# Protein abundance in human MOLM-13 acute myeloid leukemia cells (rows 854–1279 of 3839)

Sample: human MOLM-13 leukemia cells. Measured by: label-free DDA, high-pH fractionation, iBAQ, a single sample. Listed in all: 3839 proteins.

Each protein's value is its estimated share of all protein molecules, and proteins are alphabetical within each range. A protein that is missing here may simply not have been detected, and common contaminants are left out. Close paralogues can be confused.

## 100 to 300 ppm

| gene name | protein id | description |
| --- | --- | --- |
| ABHD14B | Q96IU4 | Putative protein-lysine deacylase ABHD14B |
| ACAT2 | Q9BWD1 | Acetyl-CoA acetyltransferase, cytosolic |
| AIP | O00170 | AH receptor-interacting protein |
| ALG5 | Q9Y673 | Dolichyl-phosphate beta-glucosyltransferase |
| AP2M1 | Q96CW1 | AP-2 complex subunit mu |
| ATP5PB | P24539 | ATP synthase peripheral stalk subunit b, mitochondrial |
| BACC1 | Q8IXM2 | BPTF-associated chromatin complex component 1 |
| BANF1 | O75531 | Barrier-to-autointegration factor |
| BCAS2 | O75934 | Pre-mRNA-splicing factor SPF27 |
| BCAT2 | O15382 | Branched-chain-amino-acid aminotransferase, mitochondrial |
| BTF3 | P20290 | Transcription factor BTF3 |
| CALR | P27797 | Calreticulin |
| CAPZA2 | P47755 | F-actin-capping protein subunit alpha-2 |
| CHCHD5 | Q9BSY4 | Coiled-coil-helix-coiled-coil-helix domain-containing protein 5 |
| CHP1 | Q99653 | Calcineurin B homologous protein 1 |
| CIAO1 | O76071 | Probable cytosolic iron-sulfur protein assembly protein CIAO1 |
| CMSS1 | Q9BQ75 | Protein CMSS1 |
| COMT | P21964 | Catechol O-methyltransferase |
| COPB1 | P53618 | Coatomer subunit beta |
| COPG1 | Q9Y678 | Coatomer subunit gamma-1 |
| CORO7 | P57737 | Coronin-7 |
| CSTF2 | P33240 | Cleavage stimulation factor subunit 2 |
| DAP3 | P51398 | Small ribosomal subunit protein mS29 |
| DDX51 | Q8N8A6 | ATP-dependent RNA helicase DDX51 |
| DNM2 | P50570 | Dynamin-2 |
| DRAP1 | Q14919 | Dr1-associated corepressor |
| DSTN | P60981 | Destrin |
| EIF3D | O15371 | Eukaryotic translation initiation factor 3 subunit D |
| EIF5B | O60841 | Eukaryotic translation initiation factor 5B |
| FDFT1 | P37268 | Squalene synthase |
| FKBP8 | Q14318 | Peptidyl-prolyl cis-trans isomerase FKBP8 |
| FN1 | P02751 | Fibronectin |
| GCLM | P48507 | Glutamate--cysteine ligase regulatory subunit |
| GLRX3 | O76003 | Glutaredoxin-3 |
| GRHPR | Q9UBQ7 | Glyoxylate reductase/hydroxypyruvate reductase |
| GRWD1 | Q9BQ67 | Glutamate-rich WD repeat-containing protein 1 |
| GTF2F1 | P35269 | General transcription factor IIF subunit 1 |
| GTPBP4 | Q9BZE4 | GTP-binding protein 4 |
| HADHB | P55084 | Trifunctional enzyme subunit beta, mitochondrial |
| HBS1L | Q9Y450 | HBS1-like protein |
| HCFC1 | P51610 | Host cell factor 1 |
| HEXB | P07686 | Beta-hexosaminidase subunit beta |
| HSPA1A/HSPA1B | P0DMV8 | Heat shock 70 kDa protein 1A |
| ISY1 | Q9ULR0 | Pre-mRNA-splicing factor ISY1 homolog |
| IVD | P26440 | Isovaleryl-CoA dehydrogenase, mitochondrial |
| KIF2C | Q99661 | Kinesin-like protein KIF2C |
| KRAS | P01116 | GTPase KRas |
| LANCL1 | O43813 | Glutathione S-transferase LANCL1 |
| LGALS8 | E9PN19 | Galectin |
| LLPH | Q9BRT6 | Protein LLP homolog |
| LPCAT3 | Q6P1A2 | Lysophospholipid acyltransferase 5 |
| LYPLA2 | O95372 | Acyl-protein thioesterase 2 |
| MAP4 | P27816 | Microtubule-associated protein 4 |
| MEMO1 | Q9Y316 | Protein MEMO1 |
| MRPL32 | Q9BYC8 | Large ribosomal subunit protein bL32m |
| MRPS14 | O60783 | Small ribosomal subunit protein uS14m |
| MRPS16 | Q9Y3D3 | Small ribosomal subunit protein bS16m |
| MRTO4 | Q9UKD2 | mRNA turnover protein 4 homolog |
| NAP1L4 | Q99733 | Nucleosome assembly protein 1-like 4 |
| NCSTN | Q92542 | Nicastrin |
| NDUFV1 | P49821 | NADH dehydrogenase [ubiquinone] flavoprotein 1, mitochondrial |
| NECTIN1 | Q15223 | Nectin-1 |
| NENF | Q9UMX5 | Neudesin |
| NIF3L1 | Q9GZT8 | NIF3-like protein 1 |
| NIT2 | Q9NQR4 | Omega-amidase NIT2 |
| NPTN | Q9Y639 | Neuroplastin |
| NSF | P46459 | Vesicle-fusing ATPase |
| NSFL1C | Q9UNZ2 | NSFL1 cofactor p47 |
| NUDT21 | O43809 | Cleavage and polyadenylation specificity factor subunit 5 |
| NUP93 | Q8N1F7 | Nuclear pore complex protein Nup93 |
| PCLAF | Q15004 | PCNA-associated factor |
| PDCL3 | Q9H2J4 | Phosducin-like protein 3 |
| PGM1 | P36871 | Phosphoglucomutase-1 |
| PGP | A6NDG6 | Glycerol-3-phosphate phosphatase |
| PNPO | Q9NVS9 | Pyridoxine-5'-phosphate oxidase |
| PNPT1 | Q8TCS8 | Polyribonucleotide nucleotidyltransferase 1, mitochondrial |
| POMP | Q9Y244 | Proteasome maturation protein |
| PPAT | Q06203 | Amidophosphoribosyltransferase |
| PRMT5 | O14744 | Protein arginine N-methyltransferase 5 |
| RAVER1 | Q8IY67 | Ribonucleoprotein PTB-binding 1 |
| RHOG | P84095 | Rho-related GTP-binding protein RhoG |
| RNPS1 | Q15287 | RNA-binding protein with serine-rich domain 1 |
| RPRD1B | Q9NQG5 | Regulation of nuclear pre-mRNA domain-containing protein 1B |
| RPS19BP1 | Q86WX3 | Active regulator of SIRT1 |
| SARS1 | P49591 | Serine--tRNA ligase, cytoplasmic |
| SCP2 | P22307 | Sterol carrier protein 2 |
| SDHA | P31040 | Succinate dehydrogenase [ubiquinone] flavoprotein subunit, mitochondrial |
| SEC23B | Q15437 | Protein transport protein Sec23B |
| SERPINB6 | P35237 | Serpin B6 |
| SF3A1 | Q15459 | Splicing factor 3A subunit 1 |
| SH3GL1 | Q99961 | Endophilin-A2 |
| SLC25A1 | P53007 | Tricarboxylate transport protein, mitochondrial |
| SLC27A2 | O14975 | Long-chain fatty acid transport protein 2 |
| SLC3A2 | P08195 | Amino acid transporter heavy chain SLC3A2 |
| SNRNP40 | Q96DI7 | U5 small nuclear ribonucleoprotein 40 kDa protein |
| SRP54 | P61011 | Signal recognition particle subunit SRP54 |
| SSU72 | Q9NP77 | RNA polymerase II subunit A C-terminal domain phosphatase SSU72 |
| STAM | Q92783 | Signal transducing adapter molecule 1 |
| SUGT1 | Q9Y2Z0 | Protein SGT1 homolog |
| SUMF2 | A0A0S2Z548 | Sulfatase-modifying factor 2 |
| TRIP13 | Q15645 | Pachytene checkpoint protein 2 homolog |
| TXNL1 | O43396 | Thioredoxin-like protein 1 |
| TXNRD1 | Q16881 | Thioredoxin reductase 1, cytoplasmic |
| UBA3 | Q8TBC4 | NEDD8-activating enzyme E1 catalytic subunit |

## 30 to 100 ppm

| gene name | accession | description |
| --- | --- | --- |
| AAMP | Q13685 | Angio-associated migratory cell protein |
| ABCD3 | P28288 | ATP-binding cassette sub-family D member 3 |
| ABRAXAS2 | Q15018 | BRISC complex subunit Abraxas 2 |
| ACADM | P11310 | Medium-chain specific acyl-CoA dehydrogenase, mitochondrial |
| ACADSB | P45954 | Short/branched chain specific acyl-CoA dehydrogenase, mitochondrial |
| ACSL3 | O95573 | Fatty acid CoA ligase Acsl3 |
| ACSL4 | O60488 | Long-chain-fatty-acid--CoA ligase 4 |
| AGO2 | Q9UKV8 | Protein argonaute-2 |
| AHCYL1/AHCYL2 | O43865 | S-adenosylhomocysteine hydrolase-like protein 1 |
| AKR1A1 | P14550 | Aldo-keto reductase family 1 member A1 |
| ALDH16A1 | Q8IZ83 | Aldehyde dehydrogenase family 16 member A1 |
| ALDH5A1 | P51649 | Succinate-semialdehyde dehydrogenase, mitochondrial |
| ALDOC | P09972 | Fructose-bisphosphate aldolase C |
| AMPD2 | Q01433 | AMP deaminase 2 |
| AP1B1 | Q10567 | AP-1 complex subunit beta-1 |
| AP2A1 | O95782 | AP-2 complex subunit alpha-1 |
| APEH | P13798 | Acylamino-acid-releasing enzyme |
| API5 | Q9BZZ5 | Apoptosis inhibitor 5 |
| APTX | Q7Z2E3 | Aprataxin |
| ARHGEF1 | Q92888 | Rho guanine nucleotide exchange factor 1 |
| ARL3 | P36405 | ADP-ribosylation factor-like protein 3 |
| ARRB1 | P49407 | Beta-arrestin-1 |
| ATP2A2 | P16615 | Sarcoplasmic/endoplasmic reticulum calcium ATPase 2 |
| ATP6V1F | Q16864 | V-type proton ATPase subunit F |
| ATP6V1H | Q9UI12 | V-type proton ATPase subunit H |
| ATXN10 | Q9UBB4 | Ataxin-10 |
| ATXN2L | Q8WWM7 | Ataxin-2-like protein |
| BAG1 | Q99933 | BAG family molecular chaperone regulator 1 |
| BCAT1 | P54687 | Branched-chain-amino-acid aminotransferase, cytosolic |
| BID | P55957 | BH3-interacting domain death agonist |
| BLVRA | P53004 | Biliverdin reductase A |
| BLVRB | P30043 | Flavin reductase (NADPH) |
| BTF3L4 | Q96K17 | Transcription factor BTF3 homolog 4 |
| CCDC12 | Q8WUD4 | Coiled-coil domain-containing protein 12 |
| CD2BP2 | O95400 | CD2 antigen cytoplasmic tail-binding protein 2 |
| CDC5L | Q99459 | Cell division cycle 5-like protein |
| CHCHD4 | Q8N4Q1 | Mitochondrial intermembrane space import and assembly protein 40 |
| CHERP | Q8IWX8 | Calcium homeostasis endoplasmic reticulum protein |
| CIAPIN1 | Q6FI81 | Anamorsin |
| CISD1 | Q9NZ45 | CDGSH iron-sulfur domain-containing protein 1 |
| CKAP5 | Q14008 | Cytoskeleton-associated protein 5 |
| CLIC2 | O15247 | Chloride intracellular channel protein 2 |
| CLPP | Q16740 | ATP-dependent Clp protease proteolytic subunit, mitochondrial |
| CLPX | O76031 | ATP-dependent clpX-like chaperone, mitochondrial |
| CMPK2 | Q5EBM0 | UMP-CMP kinase 2, mitochondrial |
| CNOT7 | Q9UIV1 | CCR4-NOT transcription complex subunit 7 |
| COASY | Q13057 | Bifunctional coenzyme A synthase |
| COG1 | Q8WTW3 | Conserved oligomeric Golgi complex subunit 1 |
| COMMD6 | Q7Z4G1 | COMM domain-containing protein 6 |
| COPB2 | P35606 | Coatomer subunit beta' |
| COPE | O14579 | Coatomer subunit epsilon |
| COPS2 | P61201 | COP9 signalosome complex subunit 2 |
| COPS7A | Q9UBW8 | COP9 signalosome complex subunit 7a |
| COX20 | Q5RI15 | Cytochrome c oxidase assembly protein COX20, mitochondrial |
| CPSF7 | Q8N684 | Cleavage and polyadenylation specificity factor subunit 7 |
| CSNK2A1 | P68400 | Casein kinase II subunit alpha |
| CSTF1 | Q05048 | Cleavage stimulation factor subunit 1 |
| CZIB | Q9NWV4 | CXXC motif containing zinc binding protein |
| DCTN2 | Q13561 | Dynactin subunit 2 |
| DDX1 | Q92499 | ATP-dependent RNA helicase DDX1 |
| DDX27 | Q96GQ7 | Probable ATP-dependent RNA helicase DDX27 |
| DDX46 | Q7L014 | Probable ATP-dependent RNA helicase DDX46 |
| DHCR24 | Q15392 | Delta(24)-sterol reductase |
| DKC1 | O60832 | H/ACA ribonucleoprotein complex subunit DKC1 |
| DNAJA3 | Q96EY1 | DnaJ homolog subfamily A member 3, mitochondrial |
| DNAJB1 | P25685 | DnaJ homolog subfamily B member 1 |
| DNAJC7 | Q99615 | DnaJ homolog subfamily C member 7 |
| DNM1L | O00429 | Dynamin-1-like protein |
| DNPEP | Q9ULA0 | Aspartyl aminopeptidase |
| DPF2 | Q92785 | Zinc finger protein ubi-d4 |
| DPYSL2 | Q16555 | Dihydropyrimidinase-related protein 2 |
| DYNC1H1 | Q14204 | Cytoplasmic dynein 1 heavy chain 1 |
| DYNC1LI1 | Q9Y6G9 | Cytoplasmic dynein 1 light intermediate chain 1 |
| EBNA1BP2 | Q99848 | Probable rRNA-processing protein EBP2 |
| ECI1 | P42126 | Enoyl-CoA delta isomerase 1, mitochondrial |
| EIF2A | Q9BY44 | Eukaryotic translation initiation factor 2A |
| EIF2B4 | Q9UI10 | Translation initiation factor eIF2B subunit delta |
| EIF2B5 | Q13144 | Translation initiation factor eIF2B subunit epsilon |
| EIF3B | P55884 | Eukaryotic translation initiation factor 3 subunit B |
| EIF3F | O00303 | Eukaryotic translation initiation factor 3 subunit F |
| EIF4G2 | P78344 | Eukaryotic translation initiation factor 4 gamma 2 |
| EIF4H | Q15056 | Eukaryotic translation initiation factor 4H |
| ERMP1 | Q7Z2K6 | Endoplasmic reticulum metallopeptidase 1 |
| ESYT1 | Q9BSJ8 | Extended synaptotagmin-1 |
| ESYT2 | A0FGR8 | Extended synaptotagmin-2 |
| EVL | Q9UI08 | Ena/VASP-like protein |
| EZR | P15311 | Ezrin |
| F11R | Q9Y624 | Junctional adhesion molecule A |
| FAF1 | Q9UNN5 | FAS-associated factor 1 |
| FAM120A | Q9NZB2 | Constitutive coactivator of PPAR-gamma-like protein 1 |
| FAM50A | Q14320 | Protein FAM50A |
| FAM98A | Q8NCA5 | Protein FAM98A |
| FAM98B | Q52LJ0 | Protein FAM98B |
| FARSA | Q9Y285 | Phenylalanine--tRNA ligase alpha subunit |
| FHL3 | Q13643 | Four and a half LIM domains protein 3 |
| FIP1L1 | Q6UN15 | Pre-mRNA 3'-end-processing factor FIP1 |
| FKBP3 | Q00688 | Peptidyl-prolyl cis-trans isomerase FKBP3 |
| FTL | P02792 | Ferritin light chain |
| G6PD | P11413 | Glucose-6-phosphate 1-dehydrogenase |
| GADD45GIP1 | Q8TAE8 | Large ribosomal subunit protein mL64 |
| GNPNAT1 | Q96EK6 | Glucosamine 6-phosphate N-acetyltransferase |
| GSTK1 | Q9Y2Q3 | Glutathione S-transferase kappa 1 |
| GUK1 | Q16774 | Guanylate kinase |
| HACD3 | Q9P035 | Very-long-chain (3R)-3-hydroxyacyl-CoA dehydratase 3 |
| HDDC3 | Q8N4P3 | Guanosine-3',5'-bis(diphosphate) 3'-pyrophosphohydrolase MESH1 |
| HDHD5 | Q9BXW7 | Haloacid dehalogenase-like hydrolase domain-containing 5 |
| HDLBP | Q00341 | Vigilin |
| HIBADH | P31937 | 3-hydroxyisobutyrate dehydrogenase, mitochondrial |
| HK2 | P52789 | Hexokinase-2 |
| HLA-C | P10321 | HLA class I histocompatibility antigen, C alpha chain |
| HMBS | P08397 | Porphobilinogen deaminase |
| HSD17B11 | Q8NBQ5 | Estradiol 17-beta-dehydrogenase 11 |
| HSD17B12 | Q53GQ0 | Very-long-chain 3-oxoacyl-CoA reductase |
| HSF1 | Q00613 | Heat shock factor protein 1 |
| IARS1 | P41252 | Isoleucine--tRNA ligase, cytoplasmic |
| IARS2 | Q9NSE4 | Isoleucine--tRNA ligase, mitochondrial |
| IDI1 | Q13907 | Isopentenyl-diphosphate Delta-isomerase 1 |
| IFT25 | Q9Y547 | Intraflagellar transport protein 25 homolog |
| ILKAP | Q9H0C8 | Integrin-linked kinase-associated serine/threonine phosphatase 2C |
| IMMT | Q16891 | MICOS complex subunit MIC60 |
| ITM2A | O43736 | Integral membrane protein 2A |
| ITPA | Q9BY32 | Inosine triphosphate pyrophosphatase |
| KDM1A | O60341 | Lysine-specific histone demethylase 1A |
| KDSR | Q06136 | 3-ketodihydrosphingosine reductase |
| KIF5B | P33176 | Kinesin-1 heavy chain |
| LARP4B | Q92615 | La-related protein 4B |
| LARP7 | Q4G0J3 | La-related protein 7 |
| LARS1 | Q9P2J5 | Leucine--tRNA ligase, cytoplasmic |
| LCP2 | Q13094 | Lymphocyte cytosolic protein 2 |
| LIN7C/LIN7A | Q9NUP9 | Protein lin-7 homolog C |
| LIPA | P38571 | Lysosomal acid lipase/cholesteryl ester hydrolase |
| LMAN1 | P49257 | Protein ERGIC-53 |
| LONP1 | P36776 | Lon protease homolog, mitochondrial |
| LYAR | Q9NX58 | Cell growth-regulating nucleolar protein |
| LYRM7 | Q5U5X0 | Complex III assembly factor LYRM7 |
| MAPRE1 | Q15691 | Microtubule-associated protein RP/EB family member 1 |
| MAT2B | Q9NZL9 | Methionine adenosyltransferase 2 subunit beta |
| MAZ | P56270 | Myc-associated zinc finger protein |
| MBD3 | O95983 | Methyl-CpG-binding domain protein 3 |
| ME2 | P23368 | NAD-dependent malic enzyme, mitochondrial |
| MEA1 | Q16626 | Male-enhanced antigen 1 |
| MPC2 | O95563 | Mitochondrial pyruvate carrier 2 |
| MRPL13 | Q9BYD1 | Large ribosomal subunit protein uL13m |
| MRPL15 | Q9P015 | Large ribosomal subunit protein uL15m |
| MRPL16 | Q9NX20 | Large ribosomal subunit protein uL16m |
| MRPL27 | Q9P0M9 | Large ribosomal subunit protein bL27m |
| MRPL38 | Q96DV4 | Large ribosomal subunit protein mL38 |
| MRPL4 | Q9BYD3 | Large ribosomal subunit protein uL4m |
| MRPL40 | Q9NQ50 | Large ribosomal subunit protein mL40 |
| MRPS22 | P82650 | Small ribosomal subunit protein mS22 |
| MRPS7 | Q9Y2R9 | Small ribosomal subunit protein uS7m |
| MSH6 | P52701 | DNA mismatch repair protein Msh6 |
| MTA1 | Q13330 | Metastasis-associated protein MTA1 |
| MTHFD1L | Q6UB35 | Monofunctional C1-tetrahydrofolate synthase, mitochondrial |
| MTREX | P42285 | Exosome RNA helicase MTR4 |
| NAA10 | P41227 | N-alpha-acetyltransferase 10 |
| NAA50 | Q9GZZ1 | N-alpha-acetyltransferase 50 |
| NADK2 | Q4G0N4 | NAD kinase 2, mitochondrial |
| NAE1 | Q13564 | NEDD8-activating enzyme E1 regulatory subunit |
| NAPG | Q99747 | Gamma-soluble NSF attachment protein |
| NAT10 | Q9H0A0 | RNA cytidine acetyltransferase |
| NCBP1 | Q09161 | Nuclear cap-binding protein subunit 1 |
| NDUFA10 | O95299 | NADH dehydrogenase [ubiquinone] 1 alpha subcomplex subunit 10, mitochondrial |
| NDUFA9 | Q16795 | NADH dehydrogenase [ubiquinone] 1 alpha subcomplex subunit 9, mitochondrial |
| NDUFS2 | O75306 | NADH dehydrogenase [ubiquinone] iron-sulfur protein 2, mitochondrial |
| NDUFS6 | O75380 | NADH dehydrogenase [ubiquinone] iron-sulfur protein 6, mitochondrial |
| NEK7 | Q8TDX7 | Serine/threonine-protein kinase Nek7 |
| NFU1 | Q9UMS0 | NFU1 iron-sulfur cluster scaffold homolog, mitochondrial |
| NIP7 | Q9Y221 | 60S ribosome subunit biogenesis protein NIP7 homolog |
| NOC4L | Q9BVI4 | Nucleolar complex protein 4 homolog |
| NR2C2AP | Q86WQ0 | Nuclear receptor 2C2-associated protein |
| NSA2 | O95478 | Ribosome biogenesis protein NSA2 homolog |
| NSUN2 | Q08J23 | RNA cytosine C(5)-methyltransferase NSUN2 |
| NUDCD1 | Q96RS6 | NudC domain-containing protein 1 |
| NUDT2 | P50583 | Bis(5'-nucleosyl)-tetraphosphatase [asymmetrical] |
| NUDT4/NUDT4B/NUDT11/… | Q9NZJ9 | Diphosphoinositol polyphosphate phosphohydrolase 2 |
| NUP210 | Q8TEM1 | Nuclear pore membrane glycoprotein 210 |
| NUP35 | Q8NFH5 | Nucleoporin NUP35 |
| NUP37 | Q8NFH4 | Nucleoporin Nup37 |
| NUP54 | Q7Z3B4 | Nucleoporin p54 |
| NUP62 | P37198 | Nuclear pore glycoprotein p62 |
| OSBP | P22059 | Oxysterol-binding protein 1 |
| OSGEP | Q9NPF4 | tRNA N6-adenosine threonylcarbamoyltransferase |
| OTUD6B | Q8N6M0 | Deubiquitinase OTUD6B |
| OXSR1 | O95747 | Serine/threonine-protein kinase OSR1 |
| PAAF1 | Q9BRP4 | Proteasomal ATPase-associated factor 1 |
| PACSIN2 | Q9UNF0 | Protein kinase C and casein kinase substrate in neurons protein 2 |
| PAF1 | Q8N7H5 | RNA polymerase II-associated factor 1 homolog |
| PAFAH1B1 | P43034 | Platelet-activating factor acetylhydrolase IB subunit beta |
| PAIP1 | D6REB4 | Polyadenylate-binding protein-interacting protein 1 |
| PCID2 | Q5JVF3 | PCI domain-containing protein 2 |
| PCK2 | Q16822 | Phosphoenolpyruvate carboxykinase [GTP], mitochondrial |
| PCYT1A/PCYT1B | P49585 | Choline-phosphate cytidylyltransferase A |
| PES1 | O00541 | Pescadillo homolog |
| PFAS | O15067 | Phosphoribosylformylglycinamidine synthase |
| PICALM | Q13492 | Phosphatidylinositol-binding clathrin assembly protein |
| PIGT | Q969N2 | GPI-anchor transamidase component PIGT |
| PIN1 | Q13526 | Peptidyl-prolyl cis-trans isomerase NIMA-interacting 1 |
| PIR | O00625 | Pirin |
| PLAA | Q9Y263 | Phospholipase A-2-activating protein |
| PLIN3 | O60664 | Perilipin-3 |
| PML | P29590 | Protein PML |
| POLD2 | P49005 | DNA polymerase delta subunit 2 |
| POLDIP2 | Q9Y2S7 | Polymerase delta-interacting protein 2 |
| PPM1G | O15355 | Protein phosphatase 1G |
| PPME1 | Q9Y570 | Protein phosphatase methylesterase 1 |
| PPP1CB | P62140 | Serine/threonine-protein phosphatase PP1-beta catalytic subunit |
| PPP1R14B | A0A024R563 |  |
| PPP2R2A | P63151 | Serine/threonine-protein phosphatase 2A 55 kDa regulatory subunit B alpha isoform |
| PPP2R5D | Q14738 | Serine/threonine-protein phosphatase 2A 56 kDa regulatory subunit delta isoform |
| PPP6C | O00743 | Serine/threonine-protein phosphatase 6 catalytic subunit |
| PRAME | P78395 | Melanoma antigen preferentially expressed in tumors |
| PREB | Q9HCU5 | Guanine nucleotide-exchange factor SEC12 |
| PREP | P48147 | Prolyl endopeptidase |
| PRKAR1A | P10644 | cAMP-dependent protein kinase type I-alpha regulatory subunit |
| PRKAR2A | P13861 | cAMP-dependent protein kinase type II-alpha regulatory subunit |
| PRPF3 | O43395 | U4/U6 small nuclear ribonucleoprotein Prp3 |
| PRPF4 | O43172 | U4/U6 small nuclear ribonucleoprotein Prp4 |
| PRPF8 | Q6P2Q9 | Pre-mRNA-processing-splicing factor 8 |
| PSAP | P07602 | Prosaposin |
| PSMB7 | Q99436 | Proteasome subunit beta type-7 |
| PSMC3 | P17980 | 26S proteasome regulatory subunit 6A |
| PSMD1 | Q99460 | 26S proteasome non-ATPase regulatory subunit 1 |
| PSMD12 | O00232 | 26S proteasome non-ATPase regulatory subunit 12 |
| PSMD4 | P55036 | 26S proteasome non-ATPase regulatory subunit 4 |
| PSMG2 | Q969U7 | Proteasome assembly chaperone 2 |
| PTCD3 | Q96EY7 | Small ribosomal subunit protein mS39 |
| PTPN7 | P35236 | Tyrosine-protein phosphatase non-receptor type 7 |
| PTRH2 | Q9Y3E5 | Peptidyl-tRNA hydrolase 2, mitochondrial |
| PUS1 | Q9Y606 | Pseudouridylate synthase 1 homolog |
| PWP1 | Q13610 | Periodic tryptophan protein 1 homolog |
| RAB27A | P51159 | Ras-related protein Rab-27A |
| RAD21 | O60216 | Double-strand-break repair protein rad21 homolog |
| RAD23B | P54727 | UV excision repair protein RAD23 homolog B |
| RALA | P11233 | Ras-related protein Ral-A |
| RANBP9 | Q96S59 | Ran-binding protein 9 |
| RBM17 | Q96I25 | Splicing factor 45 |
| RBM25 | P49756 | RNA-binding protein 25 |
| RBM38/RBM24 | Q9H0Z9 | RNA-binding protein 38 |
| RELA | Q04206 | Transcription factor p65 |
| RER1 | O15258 | Protein RER1 |
| RFC2 | P35250 | Replication factor C subunit 2 |
| RFC4 | P35249 | Replication factor C subunit 4 |
| RGS10 | O43665 | Regulator of G-protein signaling 10 |
| RIOX2 | Q8IUF8 | Ribosomal oxygenase 2 |
| RNF214 | Q8ND24 | RING finger protein 214 |
| RNF40 | O75150 | E3 ubiquitin-protein ligase BRE1B |
| RPL27 | P61353 | Large ribosomal subunit protein eL27 |
| RPL7L1 | Q6DKI1 | Ribosomal protein uL30-like |
| RPP30 | P78346 | Ribonuclease P protein subunit p30 |
| RRBP1 | A1A5C4 | Ribosome-binding protein 1 |
| SCCPDH | Q8NBX0 | Saccharopine dehydrogenase-like oxidoreductase |
| SEC63 | Q9UGP8 | Translocation protein SEC63 homolog |
| SF1 | L0R8E5 | Alternative protein SF1 |
| SF3A2 | Q15428 | Splicing factor 3A subunit 2 |
| SF3B1 | O75533 | Splicing factor 3B subunit 1 |
| SKAP2 | O75563 | Src kinase-associated phosphoprotein 2 |
| SLC25A13 | Q9UJS0 | Electrogenic aspartate/glutamate antiporter SLC25A13, mitochondrial |
| SLC7A1/SLC7A2 | P30825 | High affinity cationic amino acid transporter 1 |
| SMARCA5 | O60264 | SWI/SNF-related matrix-associated actin-dependent regulator of chromatin subfamily A member 5 |
| SMC2 | O95347 | Structural maintenance of chromosomes protein 2 |
| SNRNP48 | Q6IEG0 | U11/U12 small nuclear ribonucleoprotein 48 kDa protein |
| SNW1 | Q6P151 | SNW domain-containing protein 1 |
| SNX2 | O60749 | Sorting nexin-2 |
| SORD | Q00796 | Sorbitol dehydrogenase |
| SPCS2 | Q15005 | Signal peptidase complex subunit 2 |
| SPOUT1 | Q5T280 | 28S rRNA (uridine-N(3))-methyltransferase |
| SPR | P35270 | Sepiapterin reductase |
| SRPRA | P08240 | Signal recognition particle receptor subunit alpha |
| SRRM2 | Q9UQ35 | Serine/arginine repetitive matrix protein 2 |
| SRRT | Q9BXP5 | Serrate RNA effector molecule homolog |
| STAT3 | P40763 | Signal transducer and activator of transcription 3 |
| STAU1 | O95793 | Double-stranded RNA-binding protein Staufen homolog 1 |
| STT3B | Q8TCJ2 | Dolichyl-diphosphooligosaccharide--protein glycosyltransferase subunit STT3B |
| SUPT5H | O00267 | Transcription elongation factor SPT5 |
| TACC3 | Q9Y6A5 | Transforming acidic coiled-coil-containing protein 3 |
| TAF10 | Q12962 | Transcription initiation factor TFIID subunit 10 |
| TAOK3 | Q9H2K8 | Serine/threonine-protein kinase TAO3 |
| TARDBP | Q13148 | TAR DNA-binding protein 43 |
| TBCD | Q9BTW9 | Tubulin-specific chaperone D |
| TBCE | Q15813 | Tubulin-specific chaperone E |
| TBL1XR1 | Q9BZK7 | F-box-like/WD repeat-containing protein TBL1XR1 |
| TBL2 | Q9Y4P3 | Transducin beta-like protein 2 |
| TBL3 | Q12788 | Transducin beta-like protein 3 |
| TECR | Q9NZ01 | Very-long-chain enoyl-CoA reductase |
| TESC | Q96BS2 | Calcineurin B homologous protein 3 |
| TEX30 | Q5JUR7 | Testis-expressed protein 30 |
| TFAM | Q00059 | Transcription factor A, mitochondrial |
| THRAP3 | Q9Y2W1 | Thyroid hormone receptor-associated protein 3 |
| TM9SF2 | Q99805 | Transmembrane 9 superfamily member 2 |
| TM9SF3 | Q9HD45 | Transmembrane 9 superfamily member 3 |
| TOMM20 | Q15388 | Mitochondrial import receptor subunit TOM20 homolog |
| TOMM70 | O94826 | Mitochondrial import receptor subunit TOM70 |
| TPP2 | P29144 | Tripeptidyl-peptidase 2 |
| TPR | P12270 | Nucleoprotein TPR |
| TRIM25 | Q14258 | E3 ubiquitin/ISG15 ligase TRIM25 |
| TSFM | P43897 | Elongation factor Ts, mitochondrial |
| TTC4 | O95801 | Tetratricopeptide repeat protein 4 |
| TTLL12 | Q14166 | Tubulin--tyrosine ligase-like protein 12 |
| TUBB8/TUBB8B | Q3ZCM7 | Tubulin beta-8 chain |
| TUBGCP3 | Q96CW5 | Gamma-tubulin complex component 3 |
| TXN2 | Q99757 | Thioredoxin, mitochondrial |
| TXNDC17 | Q9BRA2 | Thioredoxin domain-containing protein 17 |
| U2SURP | O15042 | U2 snRNP-associated SURP motif-containing protein |
| UAP1 | Q16222 | UDP-N-acetylhexosamine pyrophosphorylase |
| UBA5 | Q9GZZ9 | Ubiquitin-like modifier-activating enzyme 5 |
| UBA6 | A0AVT1 | Ubiquitin-like modifier-activating enzyme 6 |
| UBAP2L | Q14157 | Ubiquitin-associated protein 2-like |
| UBQLN4 | Q9NRR5 | Ubiquilin-4 |
| UBTF | P17480 | Nucleolar transcription factor 1 |
| UHRF2 | Q96PU4 | E3 ubiquitin-protein ligase UHRF2 |
| UMPS | P11172 | Uridine 5'-monophosphate synthase |
| UNC13D | Q70J99 | Protein unc-13 homolog D |
| USP10 | Q14694 | Ubiquitin carboxyl-terminal hydrolase 10 |
| WARS1 | P23381 | Tryptophan--tRNA ligase, cytoplasmic |
| WBP2 | Q969T9 | WW domain-binding protein 2 |
| WDHD1 | O75717 | WD repeat and HMG-box DNA-binding protein 1 |
| WDR5 | P61964 | WD repeat-containing protein 5 |
| XPO5 | Q9HAV4 | Exportin-5 |
| ZC3H15 | Q8WU90 | Zinc finger CCCH domain-containing protein 15 |
| ZPR1 | O75312 | Zinc finger protein ZPR1 |
| ZW10 | O43264 | Centromere/kinetochore protein zw10 homolog |